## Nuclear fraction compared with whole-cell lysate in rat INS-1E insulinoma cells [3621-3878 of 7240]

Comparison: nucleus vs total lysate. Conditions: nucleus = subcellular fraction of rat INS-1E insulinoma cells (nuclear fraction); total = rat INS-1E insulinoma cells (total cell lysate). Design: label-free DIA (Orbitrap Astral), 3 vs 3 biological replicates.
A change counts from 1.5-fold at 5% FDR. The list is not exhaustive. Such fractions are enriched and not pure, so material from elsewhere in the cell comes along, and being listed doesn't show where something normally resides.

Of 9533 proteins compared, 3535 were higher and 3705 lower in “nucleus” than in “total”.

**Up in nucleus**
gene	accession	name	factor	same_direction_in
Btbd6	F1M7U0	BTB domain containing 6	3.9×	3/3
Sap30	D3ZC08	Sin3A associated protein 30	3.9×	3/3
Fnbp4	F1MAK1	Formin binding protein 4	3.9×	3/3
Nfyc	Q62725	Nuclear transcription factor Y subunit gamma	3.9×	3/3
Gng10	Q3KRE3	Guanine nucleotide-binding protein subunit gamma	3.9×	3/3
Ehmt2	A0A0G2JTA5	Euchromatic histone lysine methyltransferase 2	3.9×	3/3
Epha2	D3ZBN3	Ephrin type-A receptor 2	3.9×	3/3
Lsg1	Q5BJT6	Large subunit GTPase 1 homolog	3.9×	3/3
Sf3b1	G3V7T6	Splicing factor 3B subunit 1	3.9×	3/3
Pcgf6	Q5XI70	Polycomb group RING finger protein 6	3.9×	3/3
Csnk1g3	Q62763	Casein kinase I isoform gamma-3	3.9×	3/3
Tuba8	Q6AY56	Tubulin alpha-8 chain	3.9×	3/3
Slc16a10	Q91Y77	Monocarboxylate transporter 10	3.8×	3/3
Arhgap33	A0A8I6AJS5	Rho GTPase-activating protein 33	3.8×	3/3
Zfp37	A0A8I6AAE9	Zinc finger protein 37	3.8×	3/3
Cenpa	A6HAC7	Histone H3-like centromeric protein A	3.8×	3/3
Myo1a	F1LV10	Unconventional myosin-Ia	3.8×	3/3
Bcor	A0ABK0LBN1	BCL6 co-repressor	3.8×	3/3
Wscd1	Q505J3	Sialate:O-sulfotransferase 1	3.8×	3/3
Alyref	M0RBB1	Aly/REF export factor	3.8×	3/3
Zscan2	F1M9Z0	Zinc finger and SCAN domain containing 2	3.8×	3/3
Plat	P19637	Tissue-type plasminogen activator	3.8×	3/3
Mme	P07861	Neprilysin	3.8×	3/3
Brd9	D4ACF5	Bromodomain-containing protein 9	3.8×	3/3
Zgpat	Q5PPF5	Zinc finger CCCH-type with G patch domain-containing protein	3.8×	3/3
Erc1	A0A8I6GKZ4	ELKS/RAB6-interacting/CAST family member 1	3.8×	3/3
Ss18	A0A0G2K431	SS18 subunit of BAF chromatin remodeling complex	3.8×	3/3
Pax6	P63016	Paired box protein Pax-6	3.8×	3/3
Otx1	Q63410	Homeobox protein OTX1	3.8×	3/3
Ppfia1	A0A0G2K3L9	PTPRF interacting protein alpha 1	3.8×	3/3
Rcor1	M0R3J8	REST corepressor 1	3.8×	3/3
Prss23	Q6AY61	Serine protease 23	3.8×	3/3
Slc25a12	A0A8W1B2M1	Solute carrier family 25 member 12	3.8×	3/3
Bard1	Q9QZH2	BRCA1-associated RING domain protein 1	3.8×	3/3
Thsd4	A0A8I6AN95	Thrombospondin type-1 domain-containing protein 4	3.8×	3/3
Zcchc17	A0A8I5ZJN0	Zinc finger CCHC-type containing 17	3.8×	3/3
Ppil3	Q812D3	Peptidyl-prolyl cis-trans isomerase-like 3	3.8×	3/3
Med21	A0A8I5ZZK3	Mediator of RNA polymerase II transcription subunit 21	3.8×	3/3
Cox7a2l	A0A8I6GHX2	Cytochrome c oxidase subunit 7A2-like, mitochondrial	3.8×	3/3
Nradd	Q8K5A9	Death domain-containing membrane protein NRADD	3.8×	3/3
Timm17b	A0A8J8XD91	Translocase of inner mitochondrial membrane 17b	3.8×	3/3
Rfx1	D3ZQ82	Regulatory factor X1	3.8×	3/3
Celsr2	G3V8P3	Cadherin, EGF LAG seven-pass G-type receptor 2	3.8×	3/3
Cep78	F1LP29	Centrosomal protein of 78 kDa	3.8×	3/3
Brms1l	D3Z9D3	BRMS1 like transcriptional repressor	3.8×	3/3
Matn2	A0A8I6GJR4	Matrilin 2	3.8×	3/3
Nipsnap2	Q5RK08	Glioblastoma amplified sequence	3.8×	3/3
Marchf7	Q5XI50	E3 ubiquitin-protein ligase MARCHF7	3.8×	3/3
Fbln2	A0A8I6A720	Fibulin-2	3.8×	3/3
Wdr46	A0A8J8XQ12	WD repeat domain 46	3.8×	3/3
Prdm10	A0A8I6A7P1	PR domain zinc finger protein 10	3.8×	3/3
Nr2f2	O09018	COUP transcription factor 2	3.8×	3/3
Wiz	A0A8I5ZPR7	WIZ zinc finger	3.8×	3/3
Birc2	Q6P6S1	RING-type E3 ubiquitin transferase	3.7×	3/3
Rtn4rl1	A0A8I6A6E3	Reticulon 4 receptor-like 1	3.7×	3/3
Mark3	A0A0G2K554	MAP/microtubule affinity-regulating kinase 3	3.7×	3/3
Lsm2	A6KTP7	U6 snRNA-associated Sm-like protein LSm2	3.7×	3/3
Hycc1	A0A8I5ZKS4	Hyccin PI4KA lipid kinase complex subunit 1	3.7×	3/3
Angptl8	D3ZMI0	Angiopoietin-like 8	3.7×	3/3
Kiaa1549	A0ABK0LN12	KIAA1549 homolog	3.7×	3/3
Tspyl2	A0A096MJ32	Testis-specific Y-encoded-like protein 2	3.7×	3/3
Khdrbs3	A0ABK0LBZ8	KH RNA binding domain containing, signal transduction associated 3	3.7×	3/3
Nt5e	P21588	5'-nucleotidase	3.7×	3/3
Pcsk5	P41413	Proprotein convertase subtilisin/kexin type 5	3.7×	3/3
B3gnt3	A0ABK0LB36	Hexosyltransferase	3.7×	3/3
Ucp2	P56500	Dicarboxylate carrier UCP2	3.7×	3/3
Usf1	A6JFZ3	Upstream stimulatory factor 1	3.7×	3/3
Ncam2	A0ABK0LEM6	Neural cell adhesion molecule 2	3.7×	3/3
Cpeb4	A0A0G2K3Y6	Cytoplasmic polyadenylation element binding protein 4	3.7×	3/3
Zfp612	D3ZLR3	Zinc finger protein 612	3.7×	3/3
Pqbp1	Q6PCT5	Polyglutamine-binding protein 1	3.7×	3/3
Zfp579	A0ABK0LJC4	Zinc finger protein 579	3.7×	3/3
Gtf3c3	D4A7Q9	General transcription factor IIIC subunit 3	3.7×	3/3
Cep104	D3Z8X7	Centrosomal protein of 104 kDa	3.7×	3/3
Nsmf	A0A140TAI4	NMDA receptor synaptonuclear signaling and neuronal migration factor	3.7×	3/3
Slc16a7	Q63344	Monocarboxylate transporter 2	3.7×	3/3
Pcid2	F1MAF5	PCI domain-containing protein 2	3.7×	3/3
Gpatch2	A0ABK0L7P0	G patch domain containing 2	3.7×	3/3
Wwp1	F7FIK1	NEDD4-like E3 ubiquitin-protein ligase WWP1	3.7×	3/3
Atad3a	Q3KRE0	ATPase family AAA domain-containing protein 3A	3.7×	3/3
Fbxo46	Q4KLY2	F-box only protein 46	3.7×	3/3
Dhrs7b	A0A8L2R5J7	Dehydrogenase/reductase SDR family member 7B	3.7×	3/3
Adgrb3	D4A831	Adhesion G protein-coupled receptor B3	3.7×	2/2
Ptp4a1	Q78EG7	Protein tyrosine phosphatase type IVA 1	3.7×	3/3
Spmip4	Q6AYM0	Sperm-associated microtubule inner protein 4	3.7×	3/3
Atp6ap2	Q6AXS4	Renin receptor	3.7×	3/3
Arid4b	A0A0G2JVS0	AT-rich interaction domain 4B	3.7×	3/3
Fn1	A0A8I6A5M1	Fibronectin	3.7×	3/3
Ovol2	A0A8I6GIM7	Ovo-like zinc finger 2	3.7×	3/3
Tia1	A0A8I6AQH6	TIA1 cytotoxic granule-associated RNA binding protein	3.7×	3/3
Gprc5c	Q3KRC4	G-protein coupled receptor family C group 5 member C	3.7×	3/3
Zfp346	A0A0G2K7Z1	Zinc finger protein 346	3.7×	3/3
Utp15	A2RRU3	U3 small nucleolar RNA-associated protein 15 homolog	3.7×	3/3
Iffo2	A0ABK0L3E1	Intermediate filament family orphan 2	3.7×	3/3
Bicral	A0A0G2K049	BICRA like chromatin remodeling complex associated protein	3.7×	3/3
Nfib	O70186	Nuclear factor 1	3.7×	3/3
Atp6v0c	P63081	V-type proton ATPase 16 kDa proteolipid subunit c	3.7×	3/3
Kctd10	Q7TPL3	BTB/POZ domain-containing adapter for CUL3-mediated RhoA degradation protein 3	3.7×	3/3
Kctd8	A0ABK0LAW4	Potassium channel tetramerization domain containing 8	3.7×	3/3
Gnao1	P59215	Guanine nucleotide-binding protein G(o) subunit alpha	3.7×	3/3
Fam171a1	A0A8I6AEW7	Family with sequence similarity 171, member A1	3.7×	3/3
Taf1	A0A8I6A7M0	Transcription initiation factor TFIID subunit	3.7×	3/3
Celf6	A0A8I5ZT14	CUGBP, Elav-like family member 6	3.7×	3/3
Ddx42	A0A8I5ZLP6	ATP-dependent RNA helicase DDX42	3.7×	3/3
Krt8	Q10758	Keratin, type II cytoskeletal 8	3.7×	3/3
Arhgap39	F1LR18	Rho GTPase-activating protein 39	3.7×	3/3
Jade3	A0A8I5ZTH1	Jade family PHD finger 3	3.7×	3/3
Nr2c2	G3V7F5	Nuclear receptor subfamily 2, group C, member 2	3.7×	3/3
Jrkl	A0ABK0M6V7	JRK-like	3.6×	3/3
Zdhhc9	Q2TGJ9	Palmitoyltransferase	3.6×	3/3
Neu1	Q99PW3	Sialidase-1	3.6×	3/3
Shisa7	A0A8I6ANL3	Shisa family member 7	3.6×	3/3
Cdca5	A0ABK0L4M5	Cell division cycle associated 5	3.6×	3/3
Kcnd1	D3ZYK3	A-type voltage-gated potassium channel KCND1	3.6×	3/3
Tmem231	Q5FVM1	Transmembrane protein 231	3.6×	3/3
Hnrnpk	A0A8L2QEP8	Heterogeneous nuclear ribonucleoprotein K	3.6×	3/3
Cpn1	Q9EQV8	Carboxypeptidase N catalytic chain	3.6×	3/3
Cstpp1	Q5M9F0	Centriolar satellite-associated tubulin polyglutamylase complex regulator 1	3.6×	3/3
Emd	A0ABK0LHC5	Emerin	3.6×	3/3
Sf3b5	D4A5T1	Splicing factor 3B subunit 5	3.6×	3/3
Hnrnpdl	A0A0G2KAZ7	Heterogeneous nuclear ribonucleoprotein D-like	3.6×	3/3
Uaca	D3ZGS5	Uveal autoantigen with coiled-coil domains and ankyrin repeats	3.6×	3/3
Dmtn	A0A8I6AT61	Dematin actin binding protein	3.6×	3/3
Btbd10	A0A8I6A2B2	BTB domain containing 10	3.6×	3/3
Usp16	Q2KJ09	Ubiquitin carboxyl-terminal hydrolase 16	3.6×	3/3
Ap2a1	D3ZUY8	AP-2 complex subunit alpha	3.6×	3/3
Cep85l	F7EXF4	Centrosomal protein 85-like	3.6×	3/3
Atp11c	A0A8I5ZV31	Phospholipid-transporting ATPase	3.6×	3/3
Dazap1	A0A8J8XF56	DAZ-associated protein 1	3.6×	3/3

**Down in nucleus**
gene	accession	description	factor	same_direction_in
Asah1	Q6P7S1	Acid ceramidase	3.3×	3/3
Arl6ip5	Q9ES40	PRA1 family protein 3	3.3×	3/3
Dbr1	A6I2E0	Lariat debranching enzyme	3.3×	3/3
Custos	Q5I034	Protein CUSTOS	3.3×	3/3
Zw10	Q4V8C2	Centromere/kinetochore protein zw10 homolog	3.3×	3/3
Pdlim1	P52944	PDZ and LIM domain protein 1	3.3×	3/3
Grk3	A0A0G2K145	G protein-coupled receptor kinase	3.3×	3/3
Dpagt1	F7EMK2	UDP-N-acetylglucosamine--dolichyl-phosphate N-acetylglucosaminephosphotransferase	3.3×	3/3
Arfgef3	A0A8I5ZMK5	ARFGEF family member 3	3.3×	3/3
Rngtt	D3ZH30	mRNA-capping enzyme	3.3×	3/3
Ctsl	P07154	Procathepsin L	3.3×	3/3
Prkce	A0ABK0LBT6	Protein kinase C	3.3×	3/3
Trap1	Q5XHZ0	Heat shock protein 75 kDa, mitochondrial	3.3×	3/3
Acot2	O55171	Acyl-coenzyme A thioesterase 2, mitochondrial	3.3×	3/3
Polr2m	Q91XQ4	DNA-directed RNA polymerase II subunit GRINL1A	3.3×	3/3
Fam50a	G3V9M8	Family with sequence similarity 50, member A	3.3×	3/3
Dennd5a	G3V7Q0	DENN domain-containing protein 5A	3.3×	3/3
Kbtbd4	A0A0G2K102	Kelch repeat and BTB domain containing 4	3.2×	3/3
Golph3l	Q66H74	Golgi phosphoprotein 3-like	3.2×	3/3
Edf1	P69736	Endothelial differentiation-related factor 1	3.2×	3/3
Apba3	O70248	Amyloid-beta A4 precursor protein-binding family A member 3	3.2×	3/3
L2hgdh	D3ZVS2	L-2-hydroxyglutarate dehydrogenase, mitochondrial	3.2×	3/3
Commd1	F7DLW7	COMM domain-containing protein 1	3.2×	3/3
Tmem109	Q6AYQ4	Voltage-gated monoatomic cation channel TMEM109	3.2×	3/3
Abl1	E9PT20	Tyrosine-protein kinase	3.2×	3/3
Taco1	B2RYT9	Translational activator of cytochrome c oxidase 1	3.2×	3/3
Carm1	Q4AE70	Histone-arginine methyltransferase CARM1	3.2×	3/3
Naga	Q66H12	Alpha-N-acetylgalactosaminidase	3.2×	3/3
Slirp	D4A4W6	SRA stem-loop-interacting RNA-binding protein, mitochondrial	3.2×	3/3
Rtn3	Q6RJR6	Reticulon-3	3.2×	3/3
Pnpla2	P0C548	Patatin-like phospholipase domain-containing protein 2	3.2×	2/2
ENSRNOG00000069809	A0A8I5ZS42	Uncharacterized protein	3.2×	3/3
Endod1	D3ZIP8	Endonuclease domain containing 1	3.2×	3/3
Abat	P50554	4-aminobutyrate aminotransferase, mitochondrial	3.2×	3/3
Hpgd	O08699	15-hydroxyprostaglandin dehydrogenase [NAD(+)]	3.2×	2/2
Smim12	D4ACP2	Small integral membrane protein 12	3.2×	2/2
Zdhhc3	Q2TGK3	Palmitoyltransferase ZDHHC3	3.2×	3/3
Ppp1r35	A0A8I5ZNP1	Protein phosphatase 1, regulatory subunit 35	3.2×	2/2
Strn3	A0A8I6AGH7	Striatin-3	3.2×	3/3
Ppp4r3a	A0A8I6AS21	SMEK homolog 1	3.2×	3/3
Hacl1	A0A8I6ACR4	2-hydroxyacyl-CoA lyase	3.2×	3/3
Srp19	B2RZ66	Signal recognition particle 19 kDa protein	3.2×	3/3
Zc4h2	A0A0G2K2W7	Zinc finger C4H2-type containing	3.2×	2/2
Suclg2	A0A8I6AHY6	Succinate--CoA ligase	3.2×	3/3
Retreg2	A0A8L2UMN5	Reticulophagy regulator family member 2	3.2×	3/3
Ppp4r3b	D3ZCR4	Protein phosphatase 4, regulatory subunit 3B	3.2×	3/3
Idh3a	A0ABK0LZV5	Isocitrate dehydrogenase	3.2×	3/3
Klhl3	A0A8I6G8D9	Kelch-like protein 3	3.2×	3/3
Commd3	Q6P9U3	COMM domain-containing protein 3	3.2×	3/3
Eif1ax	A0A8I6GJ49	Eukaryotic translation initiation factor 4C	3.2×	3/3
Strn4	A0A8I6AK86	Striatin 4	3.2×	3/3
Lrsam1	A0A8I6AEY5	E3 ubiquitin-protein ligase LRSAM1	3.2×	3/3
C12h12orf43	A0A8I6B0G7	Protein CUSTOS	3.2×	3/3
Efcab7	A0A8I5Y0R4	EF-hand calcium binding domain 7	3.2×	3/3
Arl5b	G3V9B1	ADP-ribosylation factor like GTPase 5B	3.2×	3/3
Arhgef12	A0A0G2K860	Rho guanine nucleotide exchange factor 12	3.2×	3/3
Chek1	Q91ZN7	Serine/threonine-protein kinase Chk1	3.2×	3/3
Bcat2	O35854	Branched-chain-amino-acid aminotransferase, mitochondrial	3.2×	3/3
Nipsnap3a	A0A8I5ZTD2	Nipsnap homolog 3A (C. elegans)	3.2×	3/3
Fubp1	Q32PX7	Far upstream element-binding protein 1	3.2×	3/3
Ccdc22	P86182	Coiled-coil domain-containing protein 22	3.1×	3/3
Gripap1	Q9JHZ4	GRIP1-associated protein 1	3.1×	3/3
Leng9	A0A8I5ZW03	Leukocyte receptor cluster member 9	3.1×	3/3
Marchf6	A0A8I5ZPM5	RING-type E3 ubiquitin transferase	3.1×	3/3
Uso1	P41542	General vesicular transport factor p115	3.1×	3/3
Creld2	Q4G063	Protein disulfide isomerase Creld2	3.1×	3/3
Rhog	Q32PX6	Rho-related GTP-binding protein RhoG	3.1×	3/3
Stam	B5DF55	Signal transducing adaptor molecule	3.1×	3/3
Cdk5	Q03114	Cyclin-dependent kinase 5	3.1×	3/3
Zfyve27	Q6P7B7	Protrudin	3.1×	3/3
Abhd4	D3ZAW4	(Lyso)-N-acylphosphatidylethanolamine lipase	3.1×	3/3
Prcp	D4AA31	Lysosomal Pro-X carboxypeptidase	3.1×	3/3
Snx24	Q5U2S5	Sorting nexin-24	3.1×	3/3
Eogt	Q5NDL0	EGF domain-specific O-linked N-acetylglucosamine transferase	3.1×	3/3
Necap2	Q6P756	Adaptin ear-binding coat-associated protein 2	3.1×	3/3
Pip5k1c	A0A8I6ARF9	Phosphatidylinositol-4-phosphate 5-kinase type 1 gamma	3.1×	3/3
Rassf6	Q4QR82	Ras association domain-containing protein 6	3.1×	3/3
Msra	Q923M1	Mitochondrial peptide methionine sulfoxide reductase	3.1×	3/3
Ica1	Q63054	Islet cell autoantigen 1	3.1×	3/3
Cers2	G3V8V4	Ceramide synthase 2	3.1×	3/3
Pold3	A0A8I6G366	DNA polymerase delta subunit 3	3.1×	3/3
Riox2	Q8CFC1	Ribosomal oxygenase 2	3.1×	3/3
Ncoa2	F1MA61	Nuclear receptor coactivator	3.1×	3/3
Calr	P18418	Calreticulin	3.1×	3/3
Nrbf2	A0ABK0LUJ5	Nuclear receptor binding factor 2	3.1×	2/2
Mrps18c	D4A4V1	Glycerol-3-phosphate acyltransferase 3	3.1×	3/3
Golph3	A0ABK0LNV2	Golgi phosphoprotein 3	3.1×	3/3
Plpbp	A0A8I5YBG7	Pyridoxal phosphate homeostasis protein	3.1×	3/3
Atp5me	P29419	ATP synthase F(0) complex subunit e, mitochondrial	3.1×	3/3
Pola1	A0A096MK13	DNA polymerase	3.1×	3/3
Ahcyl2	A0A8I6ABA9	Adenosylhomocysteinase-like 2	3.1×	3/3
Naxd	D4AAT7	ATP-dependent (S)-NAD(P)H-hydrate dehydratase	3.1×	3/3
Trim25	D4A9N5	E3 ubiquitin/ISG15 ligase TRIM25	3.1×	3/3
Rmc1	Q5PPI8	Regulator of MON1-CCZ1	3.1×	3/3
Ralgapa1	A0A8I6A9F7	Ral GTPase activating protein catalytic subunit alpha 1	3.1×	3/3
Ccne1	B1WC54	G1/S-specific cyclin-E1	3.1×	3/3
Stmn2	P21818	Stathmin-2	3.1×	3/3
Dock11	A0ABK0LBV4	Dedicator of cytokinesis 11	3.1×	3/3
Tmf1	A0A0G2JZ48	TATA element modulatory factor 1	3.1×	3/3
Erap1	F7F4R3	Aminopeptidase	3.1×	3/3
Them4	Q566R0	Acyl-coenzyme A thioesterase THEM4	3.1×	3/3
Pdcd2	P47816	Programmed cell death protein 2	3.1×	3/3
Fam114a2	A0ABK0LAK6	Family with sequence similarity 114, member A2	3.1×	3/3
Pawr	A0A8I6A135	Pro-apoptotic WT1 regulator	3.1×	3/3
Dok1	Q4QQV2	Docking protein 1	3.1×	3/3
Mrpl52	A0ABK0LDF4	Large ribosomal subunit protein mL52	3.1×	3/3
Tsfm	Q9QYU2	Elongation factor Ts, mitochondrial	3.1×	3/3
Gfod1	A0ABK0L8X2	Gfo/Idh/MocA-like oxidoreductase domain containing 1	3.1×	3/3
Nkx6-1	O35762	Homeobox protein Nkx-6.1	3.1×	3/3
Ptpn9	Q641Z2	Tyrosine-protein phosphatase non-receptor type 9	3.1×	3/3
Pym1	A0ABK0LHF8	PYM homolog 1, exon junction complex associated factor	3.1×	3/3
Tuft1	A0A8I5ZX33	Tuftelin 1	3.1×	3/3
Ift22	Q5FVJ7	Intraflagellar transport protein 22 homolog	3.1×	3/3
Idh2	P56574	Isocitrate dehydrogenase [NADP], mitochondrial	3.1×	3/3
Rnf123	D3ZXK7	E3 ubiquitin-protein ligase RNF123	3.1×	3/3
Ero1a	Q8R4A1	ERO1-like protein alpha	3.1×	3/3
Gmps	Q4V7C6	GMP synthase [glutamine-hydrolyzing]	3.1×	3/3
Gmfb	Q63228	Glia maturation factor beta	3.1×	3/3
Klc1	P37285	Kinesin light chain 1	3.1×	3/3
Ube2a	A0A8I6A8J6	Ubiquitin-conjugating enzyme E2A	3.1×	3/3
Cdan1	D4A1U4	Codanin 1	3.1×	3/3
Tmem175	Q6AY05	Endosomal/lysosomal proton channel TMEM175	3×	3/3
Mcf2l	A0A8I5ZWU6	MCF.2 cell line derived transforming sequence-like	3×	3/3
Wdr7	Q9ERH3	WD repeat-containing protein 7	3×	3/3
Herpud2	Q66HH4	Homocysteine-responsive endoplasmic reticulum-resident ubiquitin-like domain member 2 protein	3×	2/2
Usp19	A0A8I6AF46	ubiquitinyl hydrolase 1	3×	3/3
Arfgap2	Q3MID3	ADP-ribosylation factor GTPase-activating protein 2	3×	3/3
Ddx59	D4A2T7	Probable ATP-dependent RNA helicase DDX59	3×	3/3
Rtn1	A0A8I6GGJ4	Reticulon	3×	3/3